Title: rpoS, RNA polymerase sigma factor RpoS in Escherichia coli [P13445]

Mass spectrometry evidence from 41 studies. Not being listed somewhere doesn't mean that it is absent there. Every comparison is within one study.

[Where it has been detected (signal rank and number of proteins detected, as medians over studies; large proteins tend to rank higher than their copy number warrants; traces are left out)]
adhered cells: rank 400 of 1000 (1 study)
cultured cells: rank 760 of 2000 (30 studies, middle half 440 to 1100)
cultured cells (Escherichia coli with Eggerthella lenta): rank 620 of 1300 (1 study)
biofilm: rank 980 of 2100 (2 studies, 580 to 1400)
cultured cells (Escherichia coli with Escherichia virus T7): rank 1600 of 2700 (1 study)

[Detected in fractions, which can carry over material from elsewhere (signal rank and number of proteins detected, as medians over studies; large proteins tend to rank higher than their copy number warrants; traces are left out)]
cultured cells, OOPS interphase: rank 230 of 1100 (1 study)
cultured cells, membrane vesicles, gradient fraction 11: rank 440 of 1900 (1 study)

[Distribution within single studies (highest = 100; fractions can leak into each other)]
fractions of cultured cells: Tris/Triton X-100-soluble fraction 100

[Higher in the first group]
dnaKJ deletion vs wild type, in Escherichia coli MG1655 cells grown in LB: 1.8x (n=2)
dnaKJ and lon deletion vs wild type, in Escherichia coli MG1655 cells grown in LB: 5.8x (n=2)
ssrA deletion vs wild type, mid-log in LB, in Escherichia coli BW25113 cultures: 1.9x (n=3)
ssrA deletion vs wild type, both with pMW118 vector, in Escherichia coli BW25113 cultures carrying the pMW118 vector: 2.3x (n=3)
editing-deficient IleRS vs wild-type IleRS, both with clpB deletion and valine added, in Escherichia coli K-12 cells: 2.2x (n=4)
editing-deficient IleRS vs wild-type IleRS, both with clpB deletion and norvaline added, in Escherichia coli K-12 cells: 2.7x (n=4)
valine added vs no addition, editing-deficient IleRS with clpB deletion, in Escherichia coli K-12 cells: 2x (n=4)
norvaline added vs no addition, editing-deficient IleRS with clpB deletion, in Escherichia coli K-12 cells: 2x (n=4); this study has 2 more such comparisons
human serum vs RPMI medium, 2 h, in Escherichia coli clinical strain B36 cells: 2x (n=6)
human serum vs RPMI medium, 2 h, in Escherichia coli clinical strain MS14384 cells: 1.5x (n=6)
fur deletion vs wild type, anaerobic growth, in uropathogenic Escherichia coli CFT073 cells grown in MOPS glucose minimal medium: 4x (n=3)
aerobic vs anaerobic growth, wild type, in Escherichia coli K-12 MG1655 cells grown in MOPS glucose minimal medium: 3.2x (n=3)
carbon starvation (4 h in M9 salts without carbon) vs exponential growth in LB, in Escherichia coli K-12 cultures grown in LB: 63x (n=2)
exponential phase vs lag phase, in Escherichia coli K-12 DH5α cells grown in M9LB medium: 1.6x (n=3)
exponential phase vs lag phase, in OOPS interphase (protein-RNA adducts) from UV-cross-linked Escherichia coli K-12 DH5α cells grown in M9LB medium: 1.5x (n=3)
early stationary phase vs exponential phase, in OOPS interphase (protein-RNA adducts) from UV-cross-linked Escherichia coli K-12 DH5α cells grown in M9LB medium: 1.4x (n=3)
sdsR deletion vs wild type, in Escherichia coli K-12 MG1655 cells grown in Gutnick minimal medium and nitrogen-starved for 24 h: 1.3x (n=3)
nitroxoline-resistant mutant M1 vs wild type, in Escherichia coli ATCC 25922 grown to early stationary phase in Mueller-Hinton broth: 3.2x (n=4)
recA deletion vs wild type, both treated with ciprofloxacin, in Escherichia coli clinical isolate FI10 cultures in LB medium: 1.9x (n=6)
mnmA deletion vs wild type, in Escherichia coli BW25113 cells grown anaerobically in LB with nitrate: 1.6x (n=3)
tolC ybjP double deletion vs wild type, exponential phase, in Escherichia coli BW25113 cells grown in Mueller Hinton broth, exponential phase: 1.7x (n=3)
tolC ybjP double deletion vs wild type, stationary phase, in Escherichia coli BW25113 cells grown in Mueller Hinton broth, stationary phase: 1.5x (n=3)

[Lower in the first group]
TMN vs water control, in biofilms of Escherichia coli strain Ec223: 2.2x (n=4)
ssrA deletion vs wild type, mid-log in LB, in Escherichia coli MG1655 cultures: 1.6x (n=3)
45 min outgrowth vs stationary phase (0 min), in Escherichia coli K-12 cells growing in LB: 36x (n=2)
90 min outgrowth vs stationary phase (0 min), in Escherichia coli K-12 cells growing in LB: 250x (n=2)
15 min outgrowth vs stationary phase (0 min), in Escherichia coli K-12 cells growing in LB: 3x (n=2)
early stationary phase vs exponential phase, in Escherichia coli K-12 DH5α cells grown in M9LB medium: 1.8x (n=3)
hfq deletion vs wild type, in Escherichia coli K-12 MG1655 cells grown in Gutnick minimal medium and nitrogen-starved for 24 h: 1.8x (n=3)
nitroxoline-resistant mutant M10 vs wild type, in Escherichia coli ATCC 25922 grown to early stationary phase in Mueller-Hinton broth: quantified only in wild type (n=4)
corramycin (0.125x MIC) vs DMSO, in Escherichia coli ATCC 25922 cells grown in LB to early stationary phase: quantified only in DMSO control (n=4)

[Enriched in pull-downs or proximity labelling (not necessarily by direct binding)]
RpoB-SPA pull-down vs untagged K12 mock pull-down, in anti-FLAG pull-downs from Escherichia coli K12 lysate with TEV elution: 10000x (n=3, technical repeats)
RpoC-3xFLAG pull-down vs no-FLAG control pull-down, in anti-FLAG pull-downs from formaldehyde-crosslinked Escherichia coli MG1655 cultures: 280x (n=3)

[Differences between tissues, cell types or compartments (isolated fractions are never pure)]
Tris/Triton X-100-soluble fraction vs Tris-soluble fraction, in Escherichia coli K-12 MG1655 cells grown in LB to early stationary phase: quantified only in Triton-soluble (n=3)